# cas-1, Adenylyl cyclase-associated protein, Caenorhabditis elegans [Q95YA9]

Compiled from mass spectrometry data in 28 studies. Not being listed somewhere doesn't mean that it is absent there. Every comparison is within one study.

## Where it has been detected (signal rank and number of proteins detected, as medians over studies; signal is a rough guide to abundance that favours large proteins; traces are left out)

  dauer larva — #360 of 3100 (1 study)
  whole body (Caenorhabditis elegans with Salmonella enterica) — #180 of 320 (1 study)
  whole animal — #690 of 4700 (4 studies, 440 to 1500)
  young adult — #800 of 5200 (2 studies, 550 to 1000)
  whole organism — #720 of 4100 (6 studies, 620 to 2500)
  whole body — #850 of 4700 (7 studies, 210 to 1400)
  embryo — #560 of 1900 (1 study)
  larva — #960 of 3300 (1 study)
  whole worm — #710 of 1400 (1 study)
  adult worm — #910 of 2100 (1 study)
  L4 larva — #1000 of 1700 (1 study)
  gonad — #1600 of 2500 (1 study)

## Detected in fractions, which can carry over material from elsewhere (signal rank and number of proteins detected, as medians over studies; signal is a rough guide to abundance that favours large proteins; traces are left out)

  whole-animal lysate, insoluble fraction — #310 of 2700 (1 study)
  whole-animal lysate, soluble fraction — #440 of 4000 (1 study)
  whole animal, polysomes — #880 of 2900 (1 study)

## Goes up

  adult day 10 vs adult day 1 [single whole adult Caenorhabditis elegans worms]: 1.7-fold (n=10)
  adult day 5 vs adult day 1 [single whole adult Caenorhabditis elegans worms]: 1.8-fold (n=11)
  adult day 12 vs adult day 2, both control RNAi [whole adult Caenorhabditis elegans worms fed E. coli HT115]: 1.8-fold (n=5)

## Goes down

  L3 larvae (exiting dauer) vs dauer larvae [whole daf-2(e1370) mutant Caenorhabditis elegans larvae]: 5.9-fold (n=3)
  added Hsp16.2 vs no added chaperone [insoluble fraction of lysate from non-synchronized hsp-17 deletion Caenorhabditis elegans heated at 37 °C]: 1.5-fold (n=4)
  rpn-6 RNAi vs empty vector RNAi [whole day 5 adult Caenorhabditis elegans worms]: quantified only in Vector RNAi (n=3)

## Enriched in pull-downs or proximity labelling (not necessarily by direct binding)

  MSTR-1::TurboID pull-down vs wild-type N2 (no TurboID) [streptavidin pull-downs from L4-stage Caenorhabditis elegans worms grown on OP50 with biotin at 25 C]: quantified only in MSTR-1 TurboID (n=3)
  GCN-1 pull-down vs N2 control [GFP-Trap pull-downs from Caenorhabditis elegans]: 4.1-fold (n=3)